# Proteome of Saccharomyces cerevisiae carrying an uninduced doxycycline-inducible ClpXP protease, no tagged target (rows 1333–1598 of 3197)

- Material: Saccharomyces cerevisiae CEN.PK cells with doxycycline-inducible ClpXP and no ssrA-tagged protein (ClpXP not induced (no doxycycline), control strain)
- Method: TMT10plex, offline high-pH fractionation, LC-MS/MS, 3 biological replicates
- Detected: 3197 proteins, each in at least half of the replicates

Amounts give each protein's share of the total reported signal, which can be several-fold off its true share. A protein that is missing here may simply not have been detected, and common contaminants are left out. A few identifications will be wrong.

| gene | protein | abundance (%) | detected in |
| --- | --- | --- | --- |
| GAP1 | General amino-acid permease GAP1 | 0.015 | 3/3 |
| YDR514C | Uncharacterized protein YDR514C | 0.015 | 3/3 |
| AIR2 | Protein AIR2 | 0.015 | 3/3 |
| GIR2 | Protein GIR2 | 0.015 | 3/3 |
| NUP120 | Nucleoporin NUP120 | 0.015 | 3/3 |
| MCM6 | DNA replication licensing factor MCM6 | 0.015 | 3/3 |
| MET8 | Siroheme biosynthesis protein MET8 | 0.015 | 3/3 |
| KCS1 | Inositol hexakisphosphate kinase 1 | 0.015 | 3/3 |
| MCY1 | Putative mitochondrial cysteine synthase | 0.015 | 3/3 |
| YGP1 | Protein YGP1 | 0.015 | 3/3 |
| NIF3 | NGG1-interacting factor 3 | 0.015 | 3/3 |
| PDR1 | Transcription factor PDR1 | 0.015 | 3/3 |
| VTI1 | t-SNARE VTI1 | 0.015 | 3/3 |
| EBS1 | Nonsense-mediated mRNA decay factor EBS1 | 0.015 | 3/3 |
| HSP10 | 10 kDa heat shock protein, mitochondrial | 0.015 | 3/3 |
| MRPL1 | Large ribosomal subunit protein uL1m | 0.015 | 3/3 |
| RFC5 | Replication factor C subunit 5 | 0.015 | 3/3 |
| IPI1 | Pre-rRNA-processing protein IPI1 | 0.015 | 3/3 |
| MVP1 | Sorting nexin MVP1 | 0.015 | 3/3 |
| OCT1 | Mitochondrial intermediate peptidase | 0.015 | 3/3 |
| DBP5 | ATP-dependent RNA helicase DBP5 | 0.015 | 3/3 |
| BET3 | Trafficking protein particle complex subunit BET3 | 0.015 | 3/3 |
| LEU4 | 2-isopropylmalate synthase | 0.015 | 3/3 |
| HOS3 | Histone deacetylase HOS3 | 0.015 | 3/3 |
| UGA2 | Succinate-semialdehyde dehydrogenase [NADP(+)] | 0.015 | 3/3 |
| IRC22 | Increased recombination centers protein 22 | 0.015 | 3/3 |
| NGG1 | SAGA complex subunit NGG1 | 0.015 | 3/3 |
| DCK1 | DOCK-like protein 1 | 0.015 | 3/3 |
| YFR006W | Uncharacterized peptidase YFR006W | 0.015 | 3/3 |
| YJL068C | S-formylglutathione hydrolase | 0.015 | 3/3 |
| ELP4 | Elongator complex protein 4 | 0.015 | 3/3 |
| VPS15 | Serine/threonine-protein kinase VPS15 | 0.015 | 3/3 |
| FMP52 | Protein FMP52, mitochondrial | 0.015 | 3/3 |
| TOF1 | Topoisomerase 1-associated factor 1 | 0.015 | 3/3 |
| PRP28 | Pre-mRNA-splicing ATP-dependent RNA helicase PRP28 | 0.014 | 3/3 |
| GND2 | 6-phosphogluconate dehydrogenase, decarboxylating 2 | 0.014 | 3/3 |
| RPL4B | Large ribosomal subunit protein uL4B | 0.014 | 3/3 |
| MRPL19 | Large ribosomal subunit protein uL11m | 0.014 | 3/3 |
| YRB2 | Ran-specific GTPase-activating protein 2 | 0.014 | 3/3 |
| PRD1 | Saccharolysin | 0.014 | 3/3 |
| NAB3 | Nuclear polyadenylated RNA-binding protein 3 | 0.014 | 3/3 |
| TKL2 | Transketolase 2 | 0.014 | 3/3 |
| PUS4 | tRNA pseudouridine synthase 4 | 0.014 | 3/3 |
| ACH1 | Acetyl-CoA hydrolase | 0.014 | 3/3 |
| CBP3 | Protein CBP3, mitochondrial | 0.014 | 3/3 |
| EIS1 | Eisosome protein 1 | 0.014 | 3/3 |
| GLC7 | Serine/threonine-protein phosphatase PP1-2 | 0.014 | 3/3 |
| YHR127W | Uncharacterized protein YHR127W | 0.014 | 3/3 |
| GAA1 | GPI transamidase component GAA1 | 0.014 | 3/3 |
| PLB1 | Lysophospholipase 1 | 0.014 | 3/3 |
| SPC110 | Spindle pole body component 110 | 0.014 | 3/3 |
| TDH1 | Glyceraldehyde-3-phosphate dehydrogenase 1 | 0.014 | 3/3 |
| MRX1 | MIOREX complex component 1 | 0.014 | 3/3 |
| FET5 | Iron transport multicopper oxidase FET5 | 0.014 | 3/3 |
| SMD2 | Small nuclear ribonucleoprotein Sm D2 | 0.014 | 3/3 |
| DET1 | Broad-range acid phosphatase DET1 | 0.014 | 3/3 |
| ERG12 | Mevalonate kinase | 0.014 | 3/3 |
| ASE1 | Anaphase spindle elongation protein | 0.014 | 3/3 |
| UTP23 | rRNA-processing protein UTP23 | 0.014 | 3/3 |
| DID4 | DOA4-independent degradation protein 4 | 0.014 | 3/3 |
| MIC10 | MICOS complex subunit MIC10 | 0.014 | 3/3 |
| LSO2 | Protein LSO2 | 0.014 | 3/3 |
| MET7 | Folylpolyglutamate synthase | 0.014 | 3/3 |
| ARH1 | Probable NADPH:adrenodoxin oxidoreductase, mitochondrial | 0.014 | 3/3 |
| PAP1 | Poly(A) polymerase | 0.014 | 3/3 |
| CCT7 | T-complex protein 1 subunit eta | 0.014 | 3/3 |
| IPI3 | Pre-rRNA-processing protein IPI3 | 0.014 | 3/3 |
| NOP16 | Nucleolar protein 16 | 0.014 | 3/3 |
| DAP2 | Dipeptidyl aminopeptidase B | 0.014 | 3/3 |
| NQM1 | Transaldolase NQM1 | 0.014 | 3/3 |
| VMA8 | V-type proton ATPase subunit D | 0.014 | 3/3 |
| TFC1 | Transcription factor tau 95 kDa subunit | 0.014 | 3/3 |
| YBR056W | Uncharacterized glycosyl hydrolase YBR056W | 0.014 | 3/3 |
| PRP9 | Pre-mRNA-splicing factor PRP9 | 0.014 | 3/3 |
| COG6 | Conserved oligomeric Golgi complex subunit 6 | 0.014 | 3/3 |
| TLG2 | t-SNARE affecting a late Golgi compartment protein 2 | 0.014 | 3/3 |
| DSL1 | Protein transport protein DSL1 | 0.014 | 3/3 |
| RNA14 | mRNA 3'-end-processing protein RNA14 | 0.014 | 3/3 |
| MRPL8 | Large ribosomal subunit protein bL17m | 0.014 | 3/3 |
| RUP1 | UBA domain-containing protein RUP1 | 0.014 | 3/3 |
| YGK1 | 5'-deoxynucleotidase YGK1 | 0.014 | 3/3 |
| CAN1 | Arginine permease CAN1 | 0.014 | 3/3 |
| YGL140C | Uncharacterized membrane protein YGL140C | 0.014 | 3/3 |
| YTA7 | ATPase histone chaperone YTA7 | 0.014 | 3/3 |
| EAP1 | Protein EAP1 | 0.014 | 3/3 |
| MCM7 | DNA replication licensing factor MCM7 | 0.014 | 3/3 |
| SRP14 | Signal recognition particle subunit SRP14 | 0.014 | 2/3 |
| VMA6 | V-type proton ATPase subunit d | 0.014 | 3/3 |
| ECM4 | Glutathione S-transferase omega-like 2 | 0.014 | 3/3 |
| MRP8 | Uncharacterized protein MRP8 | 0.014 | 3/3 |
| SMM1 | tRNA-dihydrouridine(20) synthase [NAD(P)+] | 0.014 | 3/3 |
| LSB3 | LAS seventeen-binding protein 3 | 0.013 | 3/3 |
| POS5 | NADH kinase POS5, mitochondrial | 0.013 | 3/3 |
| HTB1 | Histone H2B.1 | 0.013 | 2/3 |
| SET1 | Histone-lysine N-methyltransferase, H3 lysine-4 specific | 0.013 | 3/3 |
| YOR283W | Broad-specificity phosphatase YOR283W | 0.013 | 3/3 |
| ABZ2 | Aminodeoxychorismate lyase | 0.013 | 3/3 |
| TMC1 | AN1-type zinc finger protein TMC1 | 0.013 | 3/3 |
| PET309 | Mitochondrial COX1 translation regulator PET309 | 0.013 | 3/3 |
| BUB3 | Spindle assembly checkpoint protein BUB3 | 0.013 | 3/3 |
| DBP6 | ATP-dependent RNA helicase DBP6 | 0.013 | 3/3 |
| RRP14 | Ribosomal RNA-processing protein 14 | 0.013 | 3/3 |
| AIP1 | Actin-interacting protein 1 | 0.013 | 3/3 |
| BOI2 | BEM1-interacting protein 2 | 0.013 | 3/3 |
| IXR1 | Intrastrand cross-link recognition protein | 0.013 | 3/3 |
| FMC1 | ATP synthase assembly factor FMC1, mitochondrial | 0.013 | 3/3 |
| IMP4 | U3 small nucleolar ribonucleoprotein protein IMP4 | 0.013 | 3/3 |
| TVP23 | Golgi apparatus membrane protein TVP23 | 0.013 | 3/3 |
| SCC2 | Sister chromatid cohesion protein 2 | 0.013 | 3/3 |
| CMP2 | Serine/threonine-protein phosphatase 2B catalytic subunit A2 | 0.013 | 3/3 |
| KAP120 | Importin beta-like protein KAP120 | 0.013 | 3/3 |
| OSH2 | Oxysterol-binding protein homolog 2 | 0.013 | 3/3 |
| SSQ1 | Iron-sulfur cluster biogenesis chaperone, mitochondrial | 0.013 | 3/3 |
| SRB4 | Mediator of RNA polymerase II transcription subunit 17 | 0.013 | 3/3 |
| RGC1 | Regulator of the glycerol channel 1 | 0.013 | 3/3 |
| TSL1 | Trehalose synthase complex regulatory subunit TSL1 | 0.013 | 3/3 |
| TOR1 | Serine/threonine-protein kinase TOR1 | 0.013 | 3/3 |
| GPP2 | Glycerol-1-phosphate phosphohydrolase 2 | 0.013 | 3/3 |
| MSC7 | Putative aldehyde dehydrogenase-like protein YHR039C | 0.013 | 3/3 |
| YER134C | Putative magnesium-dependent phosphatase YER134C | 0.013 | 3/3 |
| MIC26 | MICOS subunit MIC26 | 0.013 | 3/3 |
| ANT1 | Peroxisomal adenine nucleotide transporter 1 | 0.013 | 3/3 |
| UBX2 | UBX domain-containing protein 2 | 0.013 | 3/3 |
| YML6 | Large ribosomal subunit protein uL4m | 0.013 | 3/3 |
| SFT2 | Protein transport protein SFT2 | 0.013 | 3/3 |
| YJR142W | Uncharacterized protein YJR142W | 0.013 | 3/3 |
| HEM1 | 5-aminolevulinate synthase, mitochondrial | 0.013 | 3/3 |
| CAR2 | Ornithine aminotransferase | 0.013 | 3/3 |
| MET12 | Methylenetetrahydrofolate reductase 1 | 0.013 | 3/3 |
| MRPL31 | Large ribosomal subunit protein mL60 | 0.013 | 3/3 |
| RAD3 | General transcription and DNA repair factor IIH helicase subunit XPD/RAD3 | 0.013 | 3/3 |
| INM1 | Inositol monophosphatase 1 | 0.013 | 3/3 |
| EMP70 | Transmembrane 9 superfamily member 1 | 0.013 | 3/3 |
| SEC11 | Signal peptidase complex catalytic subunit SEC11 | 0.013 | 3/3 |
| BBC1 | Myosin tail region-interacting protein MTI1 | 0.013 | 3/3 |
| MRPL20 | Large ribosomal subunit protein mL58 | 0.013 | 3/3 |
| RPN14 | 26S proteasome regulatory subunit RPN14 | 0.013 | 3/3 |
| TOM20 | Mitochondrial import receptor subunit TOM20 | 0.013 | 3/3 |
| TAE1 | Alpha N-terminal protein methyltransferase 1 | 0.013 | 3/3 |
| GPD1 | Glycerol-3-phosphate dehydrogenase [NAD(+)] 1 | 0.013 | 2/3 |
| PFF1 | Vacuolar membrane protease | 0.013 | 3/3 |
| BCY1 | cAMP-dependent protein kinase regulatory subunit | 0.013 | 3/3 |
| BUR2 | Protein BUR2 | 0.013 | 3/3 |
| MIC60 | MICOS complex subunit MIC60 | 0.013 | 3/3 |
| YOR020W-A | Uncharacterized protein YOR020W-A | 0.013 | 3/3 |
| SRP102 | Signal recognition particle receptor subunit beta | 0.013 | 3/3 |
| PMI40 | Mannose-6-phosphate isomerase | 0.013 | 3/3 |
| GIP4 | GLC7-interacting protein 4 | 0.013 | 3/3 |
| CLF1 | Pre-mRNA-splicing factor CLF1 | 0.013 | 3/3 |
| DFR1 | Dihydrofolate reductase | 0.013 | 3/3 |
| CDC73 | Cell division control protein 73 | 0.013 | 2/3 |
| SEN2 | tRNA-splicing endonuclease subunit SEN2 | 0.013 | 3/3 |
| GNT1 | Glucose N-acetyltransferase 1 | 0.013 | 3/3 |
| NIT3 | Omega-amidase NIT3 | 0.013 | 3/3 |
| COQ2 | 4-hydroxybenzoate polyprenyltransferase, mitochondrial | 0.013 | 3/3 |
| UTP14 | U3 small nucleolar RNA-associated protein 14 | 0.013 | 3/3 |
| HOS4 | Protein HOS4 | 0.013 | 3/3 |
| CHS5 | Chitin biosynthesis protein CHS5 | 0.013 | 3/3 |
| TVP38 | Golgi apparatus membrane protein TVP38 | 0.013 | 3/3 |
| TAP42 | Type 2A phosphatase-associated protein 42 | 0.013 | 3/3 |
| BRE5 | UBP3-associated protein BRE5 | 0.013 | 2/3 |
| YCK2 | Casein kinase I homolog 2 | 0.013 | 3/3 |
| PRO1 | Glutamate 5-kinase | 0.013 | 3/3 |
| YRF1-3 | Y' element ATP-dependent helicase protein 1 copy 3 | 0.013 | 2/3 |
| BDP1 | Transcription factor TFIIIB component B'' | 0.013 | 2/3 |
| YCR016W | Uncharacterized protein YCR016W | 0.013 | 3/3 |
| OMA1 | Mitochondrial metalloendopeptidase OMA1 | 0.013 | 3/3 |
| ELP3 | Elongator complex protein 3 | 0.013 | 3/3 |
| ISM1 | Isoleucine--tRNA ligase, mitochondrial | 0.013 | 3/3 |
| EGH1 | Ergosteryl-beta-glucosidase | 0.013 | 3/3 |
| ALD5 | Aldehyde dehydrogenase 5, mitochondrial | 0.012 | 3/3 |
| SEA4 | SEH-associated protein 4 | 0.012 | 3/3 |
| FIS1 | Mitochondrial fission 1 protein | 0.012 | 3/3 |
| PPZ1 | Serine/threonine-protein phosphatase PP-Z1 | 0.012 | 3/3 |
| HMO1 | High mobility group protein 1 | 0.012 | 3/3 |
| COQ8 | Atypical kinase COQ8, mitochondrial | 0.012 | 3/3 |
| OST2 | Dolichyl-diphosphooligosaccharide--protein glycosyltransferase subunit OST2 | 0.012 | 3/3 |
| SUI1 | Eukaryotic translation initiation factor eIF-1 | 0.012 | 3/3 |
| SMT3 | Ubiquitin-like protein SMT3 | 0.012 | 3/3 |
| LEU9 | 2-isopropylmalate synthase 2, mitochondrial | 0.012 | 2/3 |
| UBC9 | SUMO-conjugating enzyme UBC9 | 0.012 | 3/3 |
| RSC30 | Chromatin structure-remodeling complex protein RSC30 | 0.012 | 3/3 |
| SEC39 | Protein transport protein SEC39 | 0.012 | 3/3 |
| POL3 | DNA polymerase delta catalytic subunit | 0.012 | 3/3 |
| YGL185C | Putative 2-hydroxyacid dehydrogenase YGL185C | 0.012 | 3/3 |
| PRP8 | Pre-mRNA-splicing factor 8 | 0.012 | 3/3 |
| TAF12 | SAGA complex/transcription factor TFIID complex subunit TAF12 | 0.012 | 3/3 |
| ALG8 | Dolichyl pyrophosphate Glc1Man9GlcNAc2 alpha-1,3-glucosyltransferase | 0.012 | 3/3 |
| BOI1 | BEM1-interacting protein 1 | 0.012 | 3/3 |
| ARE1 | Sterol O-acyltransferase 1 | 0.012 | 3/3 |
| HXT6 | High-affinity hexose transporter HXT6 | 0.012 | 2/3 |
| IRC21 | Increased recombination centers protein 21 | 0.012 | 3/3 |
| MPH1 | ATP-dependent DNA helicase MPH1 | 0.012 | 3/3 |
| SAP190 | SIT4-associating protein SAP190 | 0.012 | 3/3 |
| NSG1 | Protein NSG1 | 0.012 | 3/3 |
| GRR1 | SCF E3 ubiquitin ligase complex F-box protein GRR1 | 0.012 | 3/3 |
| CBC2 | Nuclear cap-binding protein subunit 2 | 0.012 | 3/3 |
| DCD1 | Deoxycytidylate deaminase | 0.012 | 3/3 |
| CDC55 | Protein phosphatase PP2A regulatory subunit B | 0.012 | 3/3 |
| YKL091C | CRAL-TRIO domain-containing protein YKL091C | 0.012 | 3/3 |
| ARO2 | Chorismate synthase ARO2 | 0.012 | 3/3 |
| MSL5 | Branchpoint-bridging protein | 0.012 | 3/3 |
| SCH9 | Serine/threonine-protein kinase SCH9 | 0.012 | 3/3 |
| YHC1 | U1 small nuclear ribonucleoprotein C | 0.012 | 3/3 |
| SIF2 | SIR4-interacting protein SIF2 | 0.012 | 3/3 |
| COX2 | Cytochrome c oxidase subunit 2 | 0.012 | 3/3 |
| VAM6 | Vacuolar morphogenesis protein 6 | 0.012 | 3/3 |
| MSY1 | Tyrosine--tRNA ligase, mitochondrial | 0.012 | 3/3 |
| ORC6 | Origin recognition complex subunit 6 | 0.012 | 3/3 |
| VMS1 | tRNA endonuclease VMS1 | 0.012 | 3/3 |
| MTD1 | Methylenetetrahydrofolate dehydrogenase [NAD(+)] | 0.012 | 3/3 |
| LAC1 | Ceramide synthase LAC1 | 0.012 | 3/3 |
| AEP2 | ATPase expression protein 2, mitochondrial | 0.012 | 3/3 |
| DPH1 | 2-(3-amino-3-carboxypropyl)histidine synthase subunit 1 | 0.012 | 3/3 |
| MOT2 | General negative regulator of transcription subunit 4 | 0.012 | 3/3 |
| MRP4 | Small ribosomal subunit protein uS2m | 0.012 | 3/3 |
| TAF7 | Transcription initiation factor TFIID subunit 7 | 0.012 | 3/3 |
| REX4 | RNA exonuclease 4 | 0.012 | 3/3 |
| HMX1 | Heme-binding protein HMX1 | 0.012 | 3/3 |
| UFD1 | Ubiquitin fusion degradation protein 1 | 0.012 | 3/3 |
| BER1 | SRR1-like protein BER1 | 0.012 | 3/3 |
| GGA1 | ADP-ribosylation factor-binding protein GGA1 | 0.012 | 3/3 |
| STU1 | Protein STU1 | 0.012 | 3/3 |
| YHR112C | Uncharacterized trans-sulfuration enzyme YHR112C | 0.012 | 3/3 |
| YTA6 | Probable 26S proteasome subunit YTA6 | 0.012 | 3/3 |
| PHB2 | Prohibitin-2 | 0.012 | 3/3 |
| CBP2 | Cytochrome B pre-mRNA-processing protein 2 | 0.012 | 3/3 |
| RRT2 | Diphthine methyltransferase | 0.012 | 3/3 |
| STF1 | F(1)-ATPase inhibitor STF1, mitochondrial | 0.012 | 2/3 |
| YMR074C | Uncharacterized protein YMR074C | 0.012 | 3/3 |
| MTW1 | Kinetochore-associated protein MTW1 | 0.012 | 3/3 |
| TMA7 | Translation machinery-associated protein 7 | 0.012 | 3/3 |
| BI3 | Cytochrome b mRNA maturase bI3 | 0.012 | 3/3 |
| NPR1 | Nitrogen permease reactivator protein | 0.012 | 3/3 |
| SHQ1 | Protein SHQ1 | 0.012 | 3/3 |
| CDC42 | Cell division control protein 42 | 0.012 | 3/3 |
| YLR326W | Uncharacterized membrane protein YLR326W | 0.012 | 3/3 |
| COF1 | Cofilin | 0.012 | 3/3 |
| RGD1 | RHO GTPase-activating protein RGD1 | 0.012 | 3/3 |
| RIM11 | Serine/threonine-protein kinase RIM11/MSD1 | 0.012 | 3/3 |
| MTC1 | Maintenance of telomere capping protein 1 | 0.012 | 3/3 |
| MRN1 | RNA-binding protein MRN1 | 0.012 | 3/3 |
| NAB6 | RNA-binding protein NAB6 | 0.012 | 3/3 |
| LOA1 | Lysophosphatidic acid:oleoyl-CoA acyltransferase 1 | 0.012 | 3/3 |
| IML1 | Vacuolar membrane-associated protein IML1 | 0.012 | 3/3 |
| MNR2 | Manganese resistance protein MNR2 | 0.012 | 3/3 |
| NUP82 | Nucleoporin NUP82 | 0.012 | 3/3 |
| MEC1 | Serine/threonine-protein kinase MEC1 | 0.012 | 3/3 |
| COR1 | Cytochrome b-c1 complex subunit 1, mitochondrial | 0.012 | 3/3 |
| CBK1 | Serine/threonine-protein kinase CBK1 | 0.012 | 3/3 |
| RRP4 | Exosome complex component RRP4 | 0.011 | 3/3 |
| UFD4 | Ubiquitin fusion degradation protein 4 | 0.011 | 3/3 |
| GPC1 | Glycerophosphocholine acyltransferase 1 | 0.011 | 3/3 |
| PHO13 | 4-nitrophenylphosphatase | 0.011 | 3/3 |
| GCD6 | Translation initiation factor eIF2B subunit epsilon | 0.011 | 3/3 |
| PAN2 | PAN2-PAN3 deadenylation complex catalytic subunit PAN2 | 0.011 | 3/3 |
| PNG1 | Peptide-N(4)-(N-acetyl-beta-glucosaminyl)asparagine amidase | 0.011 | 3/3 |
| YLL032C | KH domain-containing protein YLL032C | 0.011 | 3/3 |
| NPL6 | Chromatin structure-remodeling complex subunit RSC7 | 0.011 | 3/3 |
| PFD1 | Prefoldin subunit 1 | 0.011 | 3/3 |
| POL1 | DNA polymerase alpha catalytic subunit A | 0.011 | 3/3 |
| YBL036C | Pyridoxal phosphate homeostasis protein | 0.011 | 3/3 |
| MIL1 | Probable lipase MIL1 | 0.011 | 3/3 |
| SNF2 | Transcription regulatory protein SNF2 | 0.011 | 3/3 |
| POP5 | Ribonuclease P/MRP protein subunit POP5 | 0.011 | 3/3 |
| RPL33A | Large ribosomal subunit protein eL33A | 0.011 | 3/3 |